At1g73200 – testis-expressed sequence 2-like protein (DUF2404), Arabidopsis thaliana [AT1G73200]

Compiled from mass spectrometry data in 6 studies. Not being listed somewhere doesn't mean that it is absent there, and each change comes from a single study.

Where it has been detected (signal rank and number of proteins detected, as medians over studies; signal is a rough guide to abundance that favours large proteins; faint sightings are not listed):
  mature pollen; no. 2200 of 3700 (1 study)
  root; no. 3800 of 7600 (3 studies, 690 to 5000)

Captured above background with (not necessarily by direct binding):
  CASP1-TurboID vs plasma membrane TurboID (SYP122), in streptavidin pull-downs from roots of Arabidopsis thaliana seedlings fed biotin: 6.4× (n=3)
  PNET1-TurboID pull-down vs wild type, in streptavidin pull-downs of biotinylated proteins from 4-day-old Arabidopsis thaliana seedlings: quantified only in PNET1-TurboID (n=2)